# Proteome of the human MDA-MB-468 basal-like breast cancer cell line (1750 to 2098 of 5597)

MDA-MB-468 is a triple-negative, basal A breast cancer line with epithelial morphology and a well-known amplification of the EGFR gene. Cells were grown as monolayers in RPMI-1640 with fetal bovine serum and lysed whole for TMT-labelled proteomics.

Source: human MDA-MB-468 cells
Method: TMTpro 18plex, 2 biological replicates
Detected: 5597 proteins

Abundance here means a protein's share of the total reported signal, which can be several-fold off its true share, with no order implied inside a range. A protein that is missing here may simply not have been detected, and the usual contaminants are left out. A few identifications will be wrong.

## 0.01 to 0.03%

AACS
AARS2
ABCB7
ACOT13
ACOX3
ADNP
AGK
ANAPC1
ANKRD28
ANP32E
ANXA8
AP1M1
ARHGAP5
ARHGDIA
ARL2
ARMC10
ARPC1A
ARPC5
ATG7
ATM
ATP5MG
ATP5PB
ATXN2L
BCKDHB
BLMH
BLVRB
BPHL
BTF3L4
C2CD2
CALU
CBFB
CBR3
CC2D1A
CC2D1B
CCNB1
CD82
CD9
CDC23
CDC40
CDC73
CDCP1
CDK2
CDYL
CENPB
CEP43
CHD1
CHD1L
CHUK
CIAPIN1
CISD2
CKMT1A
CMAS
CMPK1
CMTR2
COMMD5
COPE
COPS6
CPNE1
CRKL
CSRP1
CTCF
CTDSPL2
CYRIB
DBR1
DCK
DCPS
DDI2
DDR1
DDT
DDX31
DDX49
DHRS1
DHRS3
DHTKD1
DIAPH2
DIAPH3
DLST
DNAJC11
DNASE2
DNTTIP2
DOCK5
DOCK9
DOP1B
DPP9
DPYSL2
DYNC1I2
DYNC1LI2
ECI1
EIF2B3
EIF2B4
EIF2B5
EPB41L2
ERLIN2
EXOC6B
EXOSC2
F11R
FANCD2
FARS2
FARSA
FASTKD2
FBXL18
FHL2
FTO
FUCA1
FXR1
GALE
GATAD2B
GFPT2
GLE1
GMDS
GMPPB
GNA11
GNPDA1
GNPNAT1
GPHN
GRB2
GRIPAP1
GYG1
HACD3
HARS2
HDAC2
HIBADH
HPCAL1
HSPA4L
IGF2BP2
ILK
IPO11
IRAK1
ITCH
ITGB1
ITPRID2
KIAA1217
KIFAP3
KPNA6
LARP4B
LAS1L
LBR
LIPA
LPCAT1
LPCAT2
LPCAT3
LRRC1
LRRC57
LTN1
LUC7L2
LUC7L3
LXN
LYPLA2
MARK2
MAVS
MCAT
MCU
MECP2
MED1
MED15
MED17
MED24
METTL13
MFN1
MIA3
MICALL2
MLKL
MPC2
MRI1
MRPL13
MRPL3
MRPL37
MRPL39
MRPL4
MRPS2
MTCH1
MTDH
MTM1
MUC1
MVK
MYCBP2
MYL12B
MYO19
MYO5B
NADK2
NANS
NAP1L4
NCLN
NDC80
NDRG3
NDUFAF4
NEK9
NFKB1
NIF3L1
NIPSNAP1
NLRX1
NMT1
NOA1
NOL7
NQO2
NSFL1C
NT5DC2
NUDCD1
NUDT2
NUFIP2
NUTF2
OCRL
ORC5
P4HA1
PAIP1
PALLD
PALS1
PCCB
PCM1
PCNP
PDCD6
PDIA5
PDLIM1
PELO
PEPD
PEX1
PEX14
PFDN5
PGM2L1
PIP4K2C
PML
POLDIP3
POLR1B
POP1
PPIP5K2
PPP1R7
PPP2R2A
PPP4R2
PPP6R2
PRIM1
PRKAG1
PRXL2A
PSMB6
PSMD7
PSMG3
PSPC1
PTGR1
PTMA
PTPN11
PUDP
PUM1
QKI
QRICH1
RAB2A
RABGGTA
RALGAPB
RARS2
RAVER1
RB1
RBBP4
RBBP7
RBM42
RCC1
RCL1
RELA
RER1
REXO2
RFC3
RHOT1
RNF40
RNGTT
ROCK1
RPL27A
RPS14
RRS1
RSU1
RTCA
RUFY2
SAMD4B
SART3
SBF1
SCARB2
SEC24D
SEPHS1
SHOC2
SMG1
SMPD4
SNRNP70
SNRPD2
SNX2
SNX9
SOD2
SORD
SPG7
SRGAP2
SRM
SRP14
SSR1
STAU2
STRIP1
STT3B
STXBP1
SULT2B1
SUN1
TACC1
TATDN1
TBL2
TES
THEM6
THOC3
THOP1
THUMPD1
TIPRL
TJP3
TLCD4
TM9SF3
TMEM263
TMTC3
TMX1
TNS3
TOR1AIP1
TPD52L2
TRA2B
TRIM16
TRIM24
TRMT1L
TRNT1
TSN
TTC1
U2AF1
UAP1
UBAC2
UBE2T
UBE4B
UBLCP1
UPP1
USP34
USP39
USP47
UTP18
UTP25
UTP6
VAT1
VPS11
VPS13B
VPS13D
VPS25
VPS26A
VRK2
VTA1
WDHD1
XRN1
YAP1
YME1L1
YRDC
ZC3H14
ZER1
ZNF185
ZW10